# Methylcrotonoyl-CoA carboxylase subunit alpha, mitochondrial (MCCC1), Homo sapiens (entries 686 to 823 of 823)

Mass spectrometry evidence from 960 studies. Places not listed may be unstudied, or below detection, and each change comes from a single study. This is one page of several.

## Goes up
• human jejunal enteroids derived from adult stem cells; apical-out suspension culture vs Matrigel culture, both in differentiation medium for 6 days: 1.6x (n=4)
• human K029A melanoma cells; pitavastatin (24 h) vs DMSO, in BRAF-inhibitor resistant cells: 1.3x (n=3)
• human K562 cells with SNORD91A gene inactivated; PMA vs untreated, in SNORD91A-inactivated cells: 1.7x (n=4)
• immortalized human KM155C25 skeletal muscle satellite cells; differentiation day 1 (24 h) vs proliferating myoblasts (day -1): 1.4x (n=3)
• immortalized human KM155C25 skeletal muscle satellite cells; differentiation day 2 (48 h) vs proliferating myoblasts (day -1): 1.5x (n=3)
• immortalized human KM155C25 skeletal muscle satellite cells; differentiation day 3 (72 h) vs proliferating myoblasts (day -1): 1.6x (n=3)
• immortalized human KM155C25 skeletal muscle satellite cells; differentiation day 4 (96 h) vs proliferating myoblasts (day -1): 1.7x (n=3)
• human MCF-7 breast cancer cells FACS-sorted from 3D spheroids; co-culture with neural progenitor cells vs spheroids alone: 1.7x (n=4)
• human MCF7 breast cancer cells; STARD7 shRNA knockdown vs control shRNA: 1.8x (n=3)
• human MCF7 breast cancer cells; tamoxifen-resistant (TAMR) vs parental, both serum-starved and unstimulated: 1.5x (n=3)
• human MCF7 breast cancer cells; tamoxifen-resistant (TAMR) cells with 4-hydroxytamoxifen vs parental cells in normal medium: 1.5x (n=3)
• human MDA-MB-231 breast cancer cells; palbociclib (7 days) vs DMSO, in serum-containing medium: 2.2x (n=2)
• human MDA-MB-231 breast cancer cells; palbociclib (7 days) vs DMSO, serum-free medium for the last 24 h: 2.3x (n=3)
• primary human myotubes differentiated in culture from skeletal muscle myoblasts in serum-free medium; day 10 vs day 1 of differentiation, with IGF1: 1.9x (n=4)
• human NB1 neuroblastoma cells; ALKAL2 with lorlatinib vs ALKAL2 alone, 24 h: 1.3x (n=2)
• human PANC-1 pancreatic cancer cells; RMC-7977 (168 h) vs DMSO: 2.1x (n=3)
• pancreatic cells differentiated in vitro from human embryonic stem cell line HUES8; day 59 duct-like organoids vs day 13 pancreatic progenitors: 1.9x (n=3)
• human PaTu-8902 pancreatic cancer cells; 500 nM brequinar (7 days) vs DMSO: 1.7x (n=3)
• human PaTu-8902 pancreatic cancer cells; 5 uM brequinar (7 days) vs DMSO: 1.7x (n=3)
• human PaTu-8988T pancreatic cancer cells; 5 uM brequinar (24 h) vs DMSO: 1.3x (n=3)
• human PC-3 prostate cancer cells; long-term zinc treatment vs untreated: 1.9x (n=3)
• human RC-K8 lymphoma cell clones; ZNF217 knockout vs wild type: 1.5x (n=4)
• human ReNcell neural stem cells differentiated into neurons; day 3 vs day 0 of neuronal induction, 2D culture: 1.5x (n=2)
• human ReNcell neural stem cells differentiated into neurons; day 8 vs day 0 of neuronal induction, 2D culture: 1.9x (n=2)
• human ReNcell neural stem cells differentiated into neurons; day 18 vs day 0 of neuronal induction, 2D culture: 2.4x (n=2)
• human ReNcell neural stem cells differentiated into neurons; day 3 vs day 0 of neuronal induction, 3D culture: 1.7x (n=2); this study has 2 more such comparisons
• human SH-SY5Y neuroblastoma cells; differentiation for 10 days vs undifferentiated, wild type: 1.9x (n=3)
• PMA-differentiated human THP-1 macrophages; MVA infection (12 h) vs mock-infected (12 h): 1.4x (n=2)
• PMA-differentiated human THP-1 macrophages; MVA infection with cytosine arabinoside (12 h) vs mock-infected (12 h): 1.4x (n=2)
• PMA-differentiated human THP-1 macrophages vs human THP-1 cells; PMA-differentiated M0 macrophages vs undifferentiated THP-1 monocytes: 1.9x (n=3)
• chromatin fraction of human U2OS cells; H2O2 (60 min) vs untreated: 1.8x (n=4)
• human U937 promonocytic cells; DON vs untreated: 1.3x (n=3)
• human U937 promonocytic cells; DON plus prostratin vs untreated: 1.4x (n=3)
• tissue-engineered human veins; reconditioning with whole blood vs decellularized: 3.8x (n=15)

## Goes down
• human 22Rv1 prostate cancer cells; PeS-9 (4 µM, 48 h) vs DMSO vehicle: 2.1x (n=3)
• primary B cells isolated from human peripheral blood and cultured; EBV infection (2 days) vs uninfected: 1.6x (n=3)
• primary B cells isolated from human peripheral blood and cultured; EBV infection (4 days) vs uninfected: 1.7x (n=3)
• primary B cells isolated from human peripheral blood and cultured; EBV infection (7 days) vs uninfected: 1.3x (n=3)
• purified blood neutrophil granulocytes from humans; leukocyte adhesion deficiency vs healthy: 2x (n=3)
• human BT-549 breast cancer cells vs human MCF-10A breast epithelial cells; BT-549 triple-negative breast cancer cells vs non-tumorigenic MCF-10A cells: 8.7x (n=9)
• human C3A hepatocellular carcinoma cells; 3D culture vs 2D culture: 1.7x (n=3)
• colorectal carcinoma tissue vs colorectal adenoma tissue; colorectal cancer vs adenoma: 2x (n=30)
• microdissected parenchymal regions of pancreas from pancreatic ductal adenocarcinoma patients; neoplastic parenchyma vs histologically healthy acinar parenchyma: 3.6x (n=9)
• frontal cortex tissue homogenates from human donors; cerebral amyloid angiopathy vs non-demented controls (Braak 0-3): 1.6x (n=5)
• human HCT116 colorectal cancer cells; CSC-enriched spheroids in serum-free 3D culture vs adherent parental cells in serum-containing medium: quantified only in parental adherent (n=3)
• mitochondria isolated from human HEK293 cells; GTPBP8 knockout vs wild type: 1.8x (n=3)
• human HEK293 cells; ATP5F1B knockout vs wild type: 1.5x (n=3)
• CD34-positive hematopoietic stem cells from mobilized peripheral blood of healthy donors, expanded in vitro; 14 days on 2D polystyrene vs day 0: 2x (n=4)
• CD34-positive hematopoietic stem cells from mobilized peripheral blood of healthy donors, expanded in vitro; 14 days on 3D PDMS scaffolds vs day 0: 1.8x (n=4)
• proliferative early-passage human IMR90 lung fibroblasts; hydrogen peroxide (2 h, lysed 24 h later) vs untreated: 1.7x (n=3)
• H9 human embryonic stem cells differentiating into induced neurons by NGN2 induction; day 4 vs day 0 of neuronal differentiation: 1.4x (n=2)
• H9 human embryonic stem cells differentiating into induced neurons by NGN2 induction; day 6 vs day 0 of neuronal differentiation: 1.9x (n=2)
• H9 human embryonic stem cells differentiating into induced neurons by NGN2 induction; day 8 vs day 0 of neuronal differentiation: 2.3x (n=2)
• H9 human embryonic stem cells differentiating into induced neurons by NGN2 induction; day 10 vs day 0 of neuronal differentiation: 2.6x (n=2)
• H9 human embryonic stem cells differentiating into induced neurons by NGN2 induction; day 12 vs day 0 of neuronal differentiation: 3.7x (n=2)
• human induced pluripotent stem cells 201B7 vs human dermal fibroblasts HDF1388 in culture; iPSC 201B7 vs parental dermal fibroblasts: 1.7x (n=3)
• human induced pluripotent stem cells differentiated into keratinocytes in culture; passage 0 vs day 17 of differentiation: 1.8x (n=5)
• human K029A melanoma cells; chronic BRAF-inhibitor resistant vs parental, both DMSO-treated: 3.1x (n=3)
• adjacent non-tumour kidney tissue from patients with chromophobe renal cell carcinoma; chromophobe renal cell carcinoma tumour vs adjacent healthy kidney tissue: 5.8x (n=10)
• formalin-fixed paraffin-embedded kidney explant tissue from humans; diabetic kidney disease vs non-diseased kidney: 2.2x (n=5)
• kidney organoids differentiated from human induced pluripotent stem cells; day 34 vs day 22 of differentiation: 2x (n=3)
• liver tissue from patients with hepatocellular carcinoma; hepatocellular carcinoma tumor vs adjacent non-tumor tissue: 2.3x (n=124)
• liver tissue of hepatocellular carcinoma patients; hepatocellular carcinoma tumor vs matched adjacent non-tumor tissue: 3.1x (n=8)
• formalin-fixed paraffin-embedded liver tissue from patients with hepatocellular carcinoma; lymphocyte-rich hepatocellular carcinoma vs adjacent normal tissue: 1.9x (n=13)
• immune cell-depleted cell pellets (tumor, hepatocyte and stromal cells) from liver tissue of patients with hepatocellular carcinoma; hepatocellular carcinoma tumor vs adjacent non-tumorous liver: 1.7x (n=29)
• human LNCaP prostate cancer cells vs human RWPE-1 benign prostate epithelial cells; LNCaP prostate cancer cells vs benign RWPE-1 cells, both in MEM: 3.3x (n=3)
• human LNCaP cells; compound T (48 h) vs DMSO: 4.5x (n=3)
• human LNCaP prostate cancer cells; GC7 vs untreated: 3.1x (n=3)
• human MDA-MB-231 triple-negative breast cancer cells; TR-57 (150 nM, 48 h) vs DMSO vehicle: 2x (n=11)
• human MDA-MB-231 breast cancer cells vs human MCF-10A breast epithelial cells; MDA-MB-231 triple-negative breast cancer cells vs non-tumorigenic MCF-10A cells: 3.4x (n=9)
• formalin-fixed paraffin-embedded pancreas tissue from people; pancreatoblastoma vs normal: 3.9x (n=9)
• formalin-fixed paraffin-embedded pancreas tissue from people; pancreatic ductal adenocarcinoma vs normal: 18x (n=9)
• formalin-fixed paraffin-embedded pancreas tissue from people; pancreatoblastoma vs acinar cell carcinoma: 3.4x (n=10)
• human PC3 prostate cancer cells vs human RWPE-1 benign prostate epithelial cells; PC3 prostate cancer cells vs benign RWPE-1 cells, both in MEM: 3.3x (n=3)
• laser-microdissected cells from formalin-fixed prostate tissue of a patient with signet ring cell carcinoma; signet ring carcinoma cells vs non-cancerous epithelial cells: 1.5x (n=3)
• human SH-SY5Y neuroblastoma cells; differentiated vs undifferentiated, wild type: 2.3x (n=3)
• human SK-BR-3 breast cancer cells; lapatinib plus human serum vs lapatinib alone: 1.6x (n=2)
• bladder dome biopsies (urothelium-covered muscle) from adult humans; bladder outlet obstruction before TURP vs controls without obstruction: 15x (n=4)

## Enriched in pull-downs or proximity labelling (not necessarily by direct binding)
• immunoprecipitates from human 59M ovarian cancer cells; anti-PPP4R3B vs IgG, control shRNA: quantified only in ctrl R3B IP (n=3)
• streptavidin pull-downs of biotinylated proteins from human A549 cells expressing BRD9-TurboID vs streptavidin pull-downs of biotinylated proteins from human A549 cells expressing mCherry-TurboID; BRD9-TurboID vs mCherry-TurboID control: 2.5x (n=3)
• PhastID proximity-labeling streptavidin pull-downs from human A549 cells; wild-type KRAS PhastID pull-down vs no-bait control: 130x (n=3)
• streptavidin pull-downs of biotinylated proteins from CD9-knockout human A549 lung epithelial cells; CD9-TurboID vs cytosolic TurboID, 30 min biotin: 2.1x (n=3)
• human cells expressing BirA-FLAG fusion proteins, biotin-labelled proteins; EIF4A2-BirA-FLAG BioID vs empty BirA-FLAG BioID: 2.2x (n=2)
• RNA pull-downs from nuclear extract of human cultured cells; modified AMANZI A RNA pull-down vs sense control RNA pull-down: 3.4x (n=3)
• RNA pull-downs from nuclear extract of human cultured cells; unmodified AMANZI A RNA pull-down vs sense control RNA pull-down: 2.7x (n=3)
• RNA pull-downs from nuclear extract of human cultured cells; AMANZI G RNA pull-down vs sense control RNA pull-down: 2.9x (n=3)
• streptavidin pull-downs of biotinylated proteins from cultured human epithelial cells expressing BioID2 constructs; BioID2-CRBN pull-down vs control: 3.8x (n=5)
• streptavidin pull-downs from human cultured cells expressing BirA*-Flag fusions; PHB2-BirA*-Flag pull-down vs BirA*-Flag alone: 6.1x (n=3)
• anti-FLAG pull-downs from human DU145 cells; SpCas9-Flag pull-down vs negative control pull-down: 4.3x (n=3)
• streptavidin pull-downs of BioID-labelled proteins from human Flp-In T-REx 293 cells; PIH1D1 BioID vs EGFP BioID, with FBS: 2.5x (n=3)
• streptavidin pull-downs of BioID-labelled proteins from human Flp-In T-REx 293 cells; PIH1D1 BioID vs EGFP BioID, starvation: 2.2x (n=3)
• streptavidin BioID pull-downs from human HEK293 T-REx Flp-In cells; BirA*-CAPAM pull-down vs BirA* alone: 3x (n=3)
• streptavidin BioID pull-downs from human HEK293 T-REx Flp-In cells; METTL3-BirA* (C-terminal) pull-down vs NLS-BirA*: 3.9x (n=4)
• biotinylated DNA pull-downs from nuclear extracts of human glioblastoma stem cells; IQGAP3 promoter region 1 DNA pull-down vs control pull-down: 5.9x (n=2)
• streptavidin pull-downs of biotinylated proteins from human T-REx Flp-In HEK293 cells expressing Flag-miniTurbo; miniTurbo-NEDD4-1 proximity labeling vs miniTurbo alone: 2x (n=2)
• BirA*-FLAG bait BioID streptavidin pull-downs from human Flp-In T-REx 293 cells; Kir2.1 wild-type BioID vs transmembrane control BioID: 3.7x (n=3)
• streptavidin pull-downs from human HEK293 cells; EHMT2-BirA*Flag pull-down vs BirA*Flag alone: 5.5x (n=3)
• APEX2 proximity-labelling streptavidin pull-downs from human HEK293 Flp-In T-REx cells; APEX2-ULK1 vs APEX2 alone, both with FIP200 siRNA: 4x (n=3)
• streptavidin pull-downs of biotinylated proteins from human HEK293T cells; N-terminal BirA-PAX3-FOXO1 proximity labelling vs BirA alone: 4.5x (n=4)
• streptavidin pull-downs of biotinylated proteins from human HEK293T cells; C-terminal BirA-PAX3-FOXO1 proximity labelling vs BirA alone: 12x (n=4)
• BioID streptavidin pull-downs from human HEK293T cells; TRMT112-BirA* pull-down vs BirA* alone: 4x (n=5)
• BioID streptavidin pull-downs from human HEK293T cells; TRMT112-BirA* pull-down vs eGFP-BirA*: 3x (n=5)
• streptavidin pull-downs of APEX2-biotinylated proteins from human HEK293T cells; lysosomal APEX2 (LAMP1) vs cytosolic APEX2 (NES): 6.2x (n=3)
• streptavidin pull-downs of biotinylated proteins from human HEK293 T-REx cells expressing miniTurboID-V5; PRICKLE3 miniTurboID vs miniTurboID alone: 3.2x (n=5)
• RNA-binding protein pull-downs from human Jurkat T cells co-incubated with EVs from RBE cells; EV RNA-tagged pull-down vs control, 3 h co-incubation: quantified only in EV RNA 3 h (n=3)
• RNA-binding protein pull-downs from human Jurkat T cells co-incubated with EVs from RBE cells; EV RNA-tagged pull-down vs control, 5 h co-incubation: quantified only in EV RNA 5 h (n=3)
• streptavidin BioID pull-downs from human LX-2 hepatic stellate cells; BirA-YAP pull-down vs BirA empty: 2.2x (n=3)
• streptavidin pull-downs of biotinylated proteins from human MRC-5/hTERT lung fibroblasts expressing TurboID fusions; IFNAR2-TurboID vs Lyn11-GFP-TurboID, no IFN-α2: 7.8x (n=3)
• streptavidin pull-downs of biotinylated proteins from human MRC-5/hTERT lung fibroblasts expressing TurboID fusions; IFNAR2-TurboID vs Lyn11-GFP-TurboID, both with IFN-α2 for 20 min: 7.6x (n=3)
• streptavidin pull-downs of biotinylated proteins from human MRC-5/hTERT lung fibroblasts expressing TurboID fusions; IFNAR2-TurboID vs Lyn11-GFP-TurboID, both with IFN-α2 for 60 min: 7.8x (n=3)
• streptavidin pull-downs of biotinylated proteins from human MRC-5/hTERT lung fibroblasts expressing TurboID fusions; IRF9-TurboID vs TurboID-GFP, both with IFN-α2 for 20 min: 9.3x (n=3)
• streptavidin pull-downs of biotinylated proteins from human MRC-5/hTERT lung fibroblasts expressing TurboID fusions; IRF9-TurboID vs TurboID-GFP, both with IFN-α2 for 120 min: 9.9x (n=3)
• StcE E447D mucin pull-downs from human OVCAR-3 ovarian cancer cell lysate vs human OVCAR-3 ovarian cancer cell lysate; StcE E447D pull-down vs unenriched lysate: 28x (n=3)
• anti-HSP27 immunoprecipitations from human PC-3 prostate cancer cells; HSP27 immunoprecipitation vs beads-only control: 9.5x (n=3)
• BioID proximity-labelled proteins from human T-REx HEK293 cells; Env BioID vs negative control: 11x (n=4)
• BioID proximity-labelled proteins from human T-REx HEK293 cells; NS2A BioID vs negative control: 12x (n=3)
• BioID proximity-labelled proteins from human T-REx HEK293 cells; NS4B BioID vs negative control: 10x (n=4)
• APEX2 proximity-labelling streptavidin pull-downs from human U2OS Flp-In T-REx cells expressing mitochondria-anchored FRB-FIS1; APEX2-ULK1-K46I vs APEX2 alone, both tethered to mitochondria: 6.2x (n=3)
• streptavidin pull-downs of biotinylated proteins from human U87-MG cells expressing doxycycline-induced MX2 constructs with TurboID; MX2-TurboID fusion vs TurboID released from MX2 (T2A control), both infected with HSV-1: 7.2x (n=4)

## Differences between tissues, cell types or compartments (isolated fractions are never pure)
• Homo sapiens; primary adipocytes vs stromal vascular fraction: 2.1x higher (n=7)
• archival FFPE triple-negative breast cancer tissue, laser-microdissected cellular neighborhoods; immune-enriched vs tumor-enriched cellular neighborhood: 2.7x lower (n=4)
• Homo sapiens CD4+ T cells; membrane/organelle fraction vs cytosol, resting cells: 5.1x higher (n=3)
• Homo sapiens; hepatic stellate cells vs hepatocytes: 37x lower (n=3)
• Homo sapiens; HepG2 cells vs PH5CH hepatocytes: 1.7x higher (n=3)
• Homo sapiens; HLE cells vs PH5CH hepatocytes: 4.2x lower (n=3)
• Homo sapiens; HT-29 cells vs iPSCs: 2x higher (n=3)
• Homo sapiens; KURAMOCHI vs NIHOVCAR3 cells: 1.7x higher (n=6)
• Homo sapiens; KURAMOCHI vs CAOV3 cells: 1.6x higher (n=6)
• Homo sapiens; liver sinusoidal endothelial cells vs hepatocytes: 91x lower (n=3)
• Homo sapiens; MCF-7 vs HEK293 cells: 7.7x higher (n=3)
• extracellular vesicles from human MDA-MB-231 breast cancer cells; MoVes vs small EVs: 13x higher (n=3)
• human neural stem cells; nucleus vs whole cell input: 3.1x lower (n=4)
• human neural stem cells; nucleus vs cytosol: 3.5x lower (n=4)
• Homo sapiens; islets vs exocrine tissue, non-pregnant: 1.7x lower (n=6)
• Homo sapiens skeletal muscle; type II vs type I fibers, before training: 1.5x lower (n=12)
• Homo sapiens; type 2 vs type 1 fibres, before training: 1.9x lower (n=4)
• Homo sapiens; whole adipose tissue vs stromal vascular fraction: 1.7x higher (n=7)

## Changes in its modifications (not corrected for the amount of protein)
• S724 phosphorylation (Q96RQ3): washed blood platelets from healthy adult volunteers; CRP-XL (10 µg/ml, 5 min) vs resting: 1.3x lower (n=5)